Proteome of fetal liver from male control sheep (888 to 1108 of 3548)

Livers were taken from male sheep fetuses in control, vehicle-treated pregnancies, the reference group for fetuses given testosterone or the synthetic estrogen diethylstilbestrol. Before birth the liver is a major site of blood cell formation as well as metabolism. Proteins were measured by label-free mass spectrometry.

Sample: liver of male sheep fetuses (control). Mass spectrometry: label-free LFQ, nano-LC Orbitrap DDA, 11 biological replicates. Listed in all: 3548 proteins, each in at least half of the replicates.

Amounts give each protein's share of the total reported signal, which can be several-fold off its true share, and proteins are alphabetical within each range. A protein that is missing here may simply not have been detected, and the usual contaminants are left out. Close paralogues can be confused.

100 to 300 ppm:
- AARS – Alanyl-tRNA synthetase from Ovis aries
- ARHGDIB – Rho GDP-dissociation inhibitor 2 from Bos taurus
- BCKDHB – 2-oxoisovalerate dehydrogenase subunit beta, mitochondrial from Bos taurus
- BLVRB – Biliverdin reductase B from Ovis aries
- COL14A1 – Collagen type XIV alpha 1 chain from Ovis aries
- COPS4 – COP9 signalosome complex subunit 4 from Bos taurus
- DHFR – Uncharacterized protein from Bos taurus
- EIF3H – Eukaryotic translation initiation factor 3 subunit H from Bos taurus
- FERMT3 – Fermitin family homolog 3 from Bos taurus
- G3BP1 – Ras GTPase-activating protein-binding protein 1 from Bos taurus
- GNAI2 – G protein subunit alpha i2 from Bos taurus
- GRN – Granulin precursor from Ovis aries
- HDHD3 – Haloacid dehalogenase like hydrolase domain containing 3 from Ovis aries
- HNRNPUL2 – Uncharacterized protein from Bos taurus
- HSD17B11 – Hydroxysteroid 17-beta dehydrogenase 11 from Ovis aries
- IDO2 – Indoleamine 2,3-dioxygenase 2 from Ovis aries
- IGF2R – Cation-independent mannose-6-phosphate receptor from Bos taurus
- ILF3 – Interleukin enhancer binding factor 3 from Bos taurus
- ILVBL – IlvB acetolactate synthase like from Ovis aries
- LOC101114226 – Uncharacterized protein from Ovis aries
- MYH9 – Myosin heavy chain 9 from Ovis aries
- MYO1B – Myosin IB from Ovis aries
- PABPC4 – Polyadenylate-binding protein from Sus scrofa
- PIPOX – Pipecolic acid and sarcosine oxidase from Ovis aries
- PSMD13 – Proteasome 26S subunit, non-ATPase 13 from Ovis aries
- RANBP3 – RAN binding protein 3 from Sus scrofa
- RCN2 – Reticulocalbin 2 from Ovis aries
- RDX – Radixin from Equus caballus
- RPL19 – Large ribosomal subunit protein eL19 from Bos taurus
- RUVBL1 – RuvB-like helicase from Bos taurus
- SNU13 – NHP2-like protein 1 from Bos taurus
- TPM2 – Tropomyosin 2 from Equus caballus
- TRAP1 – TNF receptor associated protein 1 from Ovis aries
- W5NX41 – Uncharacterized protein from Ovis aries
- W5PP77 – Uncharacterized protein from Ovis aries
- XPNPEP1 – Xaa-Pro aminopeptidase 1 from Bos taurus

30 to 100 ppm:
- A0A287BG57 – Uncharacterized protein from Sus scrofa
- ABCA6 – ATP binding cassette subfamily A member 6 from Ovis aries
- ABCD3 – ABCD3 protein from Bos taurus
- ABHD10 – Palmitoyl-protein thioesterase ABHD10, mitochondrial from Bos taurus
- ACOT4 – Acyl-CoA thioesterase 4 from Ovis aries
- ACOX2 – Acyl-coenzyme A oxidase from Ovis aries
- ACSL1 – Acyl-CoA synthetase long chain family member 1 from Bos taurus
- ACTR1A – Alpha-centractin from Sus scrofa
- ADD1 – Adducin 1 from Ovis aries
- ADSL – Adenylosuccinate lyase from Ovis aries
- AHSA1 – Activator of HSP90 ATPase activity 1 from Ovis aries
- AIMP2 – Uncharacterized protein from Ovis aries
- AKR1A1 – Aldo-keto reductase family 1 member A1 from Bos taurus
- ALDH2 – Aldehyde dehydrogenase, mitochondrial from Sus scrofa
- ALDH7A1 – Aldehyde dehydrogenase 7 family member A1 from Equus caballus
- ANXA5 – Annexin from Ovis aries
- APOH – Beta-2-glycoprotein 1 from Bos taurus
- ARFGAP3 – ADP-ribosylation factor GTPase-activating protein 3 from Bos taurus
- ARPC2 – Actin-related protein 2/3 complex subunit 2 from Bos taurus
- ASPDH – Aspartate dehydrogenase domain containing from Bos taurus
- ASPH – Aspartate beta-hydroxylase from Ovis aries
- ATL3 – Atlastin GTPase 3 from Bos taurus
- ATP5PB – ATP synthase peripheral stalk subunit b, mitochondrial from Bos taurus
- BBOX1 – Gamma-butyrobetaine hydroxylase 1 from Ovis aries
- BLVRA – Biliverdin reductase A from Bos taurus
- BZW1 – Basic leucine zipper and W2 domain-containin protein 1-like protein from Equus caballus
- CALD1 – L-caldesmon from Bos taurus
- CATHL2 – Cathelicidin-2 from Ovis aries
- CBX5 – Chromobox-like protein 5 from Ovis aries
- CDC37 – Hsp90 co-chaperone Cdc37 from Bos taurus
- CDC5L – Cell division cycle 5-like protein from Bos taurus
- CHDH – Choline dehydrogenase from Bos taurus
- CLIC1 – Chloride intracellular channel protein 1 from Bos taurus
- CMPK1 – UMP-CMP kinase from Bos taurus
- CNN3 – Calponin-3 from Bos taurus
- COL6A2 – Collagen type VI alpha 2 chain from Bos taurus
- COPS2 – COP9 signalosome subunit 2 from Sus scrofa
- COPS5 – COP9 signalosome subunit 5 from Bos taurus
- COX6C – Cytochrome c oxidase subunit 6C from Bos taurus
- CSNK2A1 – Casein kinase II subunit alpha from Bos taurus
- CSRP1 – Cysteine and glycine-rich protein 1 from Bos taurus
- CTBP1 – C-terminal binding protein 1 from Bos taurus
- CTSA – Lysosomal protective protein from Bos taurus
- CTSZ – Cathepsin Z from Bos taurus
- CZIB – CXXC motif containing zinc binding protein from Bos taurus
- DBNL – Drebrin like from Ovis aries
- DDX6 – DEAD-box helicase 6 from Bos taurus
- DHCR24 – 24-dehydrocholesterol reductase from Ovis aries
- DHRS1 – Dehydrogenase/reductase 1 from Bos taurus
- DNAJA1 – DnaJ homolog subfamily A member 1 from Bos taurus
- DNAJC3 – DnaJ homolog subfamily C member 3 from Bos taurus
- DNM2 – Dynamin-2 from Bos taurus
- DNPEP – Aspartyl aminopeptidase from Bos taurus
- DPP3 – Dipeptidyl peptidase 3 from Bos taurus
- DYNLL1 – Dynein light chain 1, cytoplasmic from Bos taurus
- EEF1D – Elongation factor 1-delta from Ovis aries
- EIF6 – Eukaryotic translation initiation factor 6 from Bos taurus
- ELOC – Elongin-C from Bos taurus
- ELP1 – Elongator complex protein 1 from Ovis aries
- EPB41 – Erythrocyte membrane protein band 4.1 from Ovis aries
- ERLIN2 – Erlin-2 from Bos taurus
- EWSR1 – EWS RNA binding protein 1 from Ovis aries
- FARP1 – FERM, ARH/RhoGEF and pleckstrin domain protein 1 from Bos taurus
- FKBP1A – Peptidyl-prolyl cis-trans isomerase FKBP1A from Bos taurus
- FKBP3 – Peptidyl-prolyl cis-trans isomerase FKBP3 from Bos taurus
- FTCD – Uncharacterized protein from Bos taurus
- GMFB – Glia maturation factor beta from Bos taurus
- GNB4 – G protein subunit beta 4 from Equus caballus
- GNPNAT1 – Glucosamine-phosphate N-acetyltransferase 1 from Bos taurus
- GPX7 – Glutathione peroxidase 7 from Bos taurus
- GSN – Gelsolin isoform b from Ovis aries
- GSPT1 – G1 to S phase transition 1 from Bos taurus
- GSR – Uncharacterized protein from Bos taurus
- GSTM3 – Glutathione S-transferase from Bos taurus
- GSTT3 – Uncharacterized protein from Bos taurus
- GSTZ1 – Uncharacterized protein from Sus scrofa
- GUSB – Beta-glucuronidase from Bos taurus
- HACD3 – Very-long-chain (3R)-3-hydroxyacyl-CoA dehydratase from Ovis aries
- HARS1 – Histidine--tRNA ligase, cytoplasmic from Bos taurus
- HINT2 – Adenosine 5'-monophosphoramidase HINT2 from Bos taurus
- HNRNPH3 – Heterogeneous nuclear ribonucleoprotein H3 from Equus caballus
- HPGD – 15-hydroxyprostaglandin dehydrogenase [NAD(+)] from Bos taurus
- HPX – Hemopexin from Ovis aries
- IARS – Isoleucyl-tRNA synthetase from Ovis aries
- IGF2BP1 – Uncharacterized protein from Sus scrofa
- ILF2 – Interleukin enhancer binding factor 2 from Bos taurus
- ILK – Scaffold protein ILK from Bos taurus
- IPO7 – Importin 7 from Bos taurus
- ISG17 – Interferon stimulated gene 17 from Capra hircus
- ISOC2 – Isochorismatase domain containing 2 from Ovis aries
- JPT2 – Jupiter microtubule associated homolog 2 from Bos taurus
- JUP – Junction plakoglobin from Bos taurus
- KPNA4 – Importin subunit alpha from Bos taurus
- LACTB – Uncharacterized protein from Sus scrofa
- LARP4 – La ribonucleoprotein domain family member 4 from Ovis aries
- LMAN1 – LMAN1 protein from Bos taurus
- LMNB2 – Uncharacterized protein from Bos taurus
- LOC101113001 – Cytochrome b-c1 complex subunit Rieske, mitochondrial from Ovis aries
- LOC101114861 – Platelet glycoprotein 4 from Capra hircus
- LOC101115172 – Uncharacterized protein from Ovis aries
- LOC101118372 – Uncharacterized protein from Ovis aries
- MRPS18A – Large ribosomal subunit protein mL66 from Bos taurus
- MTPN – Myotrophin from Ovis aries
- NAP1L4 – Nucleosome assembly protein 1-like 4 from Bos taurus
- NARS – Asparagine--tRNA ligase, cytoplasmic from Bos taurus
- NASP – Uncharacterized protein from Ovis aries
- NDUFA8 – NADH dehydrogenase [ubiquinone] 1 alpha subcomplex subunit 8 from Ovis aries
- NDUFB10 – NADH dehydrogenase [ubiquinone] 1 beta subcomplex subunit 10 from Bos taurus
- NDUFS2 – NADH dehydrogenase [ubiquinone] iron-sulfur protein 2, mitochondrial from Bos taurus
- NIT2 – Omega-amidase NIT2 from Bos taurus
- NUDC – Nuclear migration protein nudC from Bos taurus
- NUDT21 – Cleavage and polyadenylation specificity factor subunit 5 from Bos taurus
- Ociad1 – OCIA domain-containing protein 1 from Bos taurus
- OTUB1 – Ubiquitin thioesterase from Bos taurus
- PACSIN3 – Protein kinase C and casein kinase substrate in neurons 3 from Ovis aries
- PAFAH1B1 – Platelet-activating factor acetylhydrolase IB subunit beta from Bos taurus
- PGLYRP1 – Peptidoglycan-recognition protein from Ovis aries
- PLIN3 – Perilipin from Capra hircus
- PPID – Peptidyl-prolyl cis-trans isomerase D from Bos taurus
- PPP1CA – Serine/threonine-protein phosphatase from Sus scrofa
- PSMA3 – Proteasome subunit alpha type-3 from Bos taurus
- PSMA6 – Proteasome subunit alpha type-6 from Bos taurus
- PSMB2 – Proteasome subunit beta type-2 from Bos taurus
- PSMB6 – Proteasome subunit beta type-6 from Bos taurus
- PSMB7 – Proteasome subunit beta type from Ovis aries
- PSMD12 – 26S proteasome non-ATPase regulatory subunit 12 from Bos taurus
- PSMD6 – Proteasome 26S subunit, non-ATPase 6 from Equus caballus
- PSMD7 – 26S proteasome non-ATPase regulatory subunit 7 from Bos taurus
- PTGR2 – Uncharacterized protein from Ovis aries
- PTPA – Serine/threonine-protein phosphatase 2A activator from Bos taurus
- Q6QA71 – Methylenetetrahydrofolate dehydrogenase from Sus scrofa
- QPRT – Nicotinate-nucleotide pyrophosphorylase [carboxylating] from Bos taurus
- RAB2A – Ras-related protein Rab-2A-like protein from Equus caballus
- RAD23B – UV excision repair protein RAD23 homolog B from Bos taurus
- RBBP7 – Histone-binding protein RBBP7 from Bos taurus
- RBBP9 – RB binding protein 9, serine hydrolase from Ovis aries
- RHOC – Rho-related GTP-binding protein RhoC from Bos taurus
- RPL13A – Large ribosomal subunit protein uL13 from Bos taurus
- RPL35 – Large ribosomal subunit protein uL29 from Bos taurus
- RPS21 – Small ribosomal subunit protein eS21 from Bos taurus
- RPS28 – Small ribosomal subunit protein eS28 from Bos taurus
- RTN4 – Reticulon from Bos taurus
- SARDH – Sarcosine dehydrogenase from Bos taurus
- SART3 – Squamous cell carcinoma antigen recognized by T-cells 3 from Ovis aries
- SCO1 – Protein SCO1 homolog, mitochondrial from Bos taurus
- SCYE1 – Aminoacyl tRNA synthetase complex interacting multifunctional protein 1 from Bos taurus
- SEL1L – Uncharacterized protein from Bos taurus
- SEPTIN11 – Septin-11 from Bos taurus
- SERPINA3-3/SERPINA3-4 – Serpin A3-3 from Bos taurus
- SERPINA5 – Serpin family A member 5 from Ovis aries
- SF3B1 – Splicing factor 3b subunit 1 from Bos taurus
- SF3B2 – Splicing factor 3b subunit 2 from Equus caballus
- SHMT2 – Serine hydroxymethyltransferase from Ovis aries
- SLC39A14 – Metal cation symporter ZIP14 from Bos taurus
- SMS – Spermine synthase from Bos taurus
- SNRPN – Small nuclear ribonucleoprotein-associated protein N from Bos taurus
- SRP72 – Signal recognition particle subunit SRP72 from Bos taurus
- SSR1 – Translocon-associated protein subunit alpha from Bos taurus
- STAT1 – Signal transducer and activator of transcription from Ovis aries
- STMN1 – Stathmin from Bos taurus
- STRAP – Serine/threonine kinase receptor associated protein from Equus caballus
- TCEB2 – Elongin B from Bos taurus
- TJP1 – Tight junction protein 1 from Ovis aries
- TNPO1 – Transportin-1 from Bos taurus
- TPP2 – Tripeptidyl peptidase 2 from Ovis aries
- TRIM25 – TRIM25 protein from Bos taurus
- TUBA1C – Tubulin alpha-1C chain from Bos taurus
- UBQLN1 – Ubiquilin 1 from Ovis aries
- UFL1 – UFM1 specific ligase 1 from Ovis aries
- UGT1A6 – UDP-glucuronosyltransferase from Ovis aries
- UROC1 – Urocanate hydratase 1 from Ovis aries
- USP14 – Ubiquitin carboxyl-terminal hydrolase 14 from Bos taurus
- UTRN – Utrophin from Ovis aries
- VAPB – Vesicle-associated membrane protein-associated protein B from Bos taurus
- VARS – Valyl-tRNA synthetase from Bos taurus
- VARS – Valyl-tRNA synthetase from Equus caballus
- VDAC3 – Non-selective voltage-gated ion channel VDAC3 from Bos taurus
- W5P2K5 – Uncharacterized protein from Ovis aries
- W5PH55 – Uncharacterized protein from Ovis aries
- W5PJJ7 – Uncharacterized protein from Ovis aries
- W5Q937 – Uncharacterized protein from Ovis aries
- W5QHD5 – Uncharacterized protein from Ovis aries
- YARS – Tyrosine--tRNA ligase from Ovis aries
- YWHAH – Tyrosine 3-monooxygenase/tryptophan 5-monooxygenase activation protein eta from Ovis aries
- ZC3HAV1 from Ovis aries